## RPL30 Large ribosomal subunit protein eL30 in Macaca fascicularis

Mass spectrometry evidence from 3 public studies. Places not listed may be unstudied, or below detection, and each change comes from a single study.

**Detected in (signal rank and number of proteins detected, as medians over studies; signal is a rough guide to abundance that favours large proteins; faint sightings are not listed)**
  liver; rank 690 of 4300 (1 study)
  spinal cord; rank 1400 of 5200 (1 study)
  cerebral cortex; rank 1500 of 5300 (1 study)

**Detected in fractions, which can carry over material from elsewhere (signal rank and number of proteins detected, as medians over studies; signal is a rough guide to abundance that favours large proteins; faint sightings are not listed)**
  cerebral cortex, synaptosomes; rank 2400 of 7900 (1 study)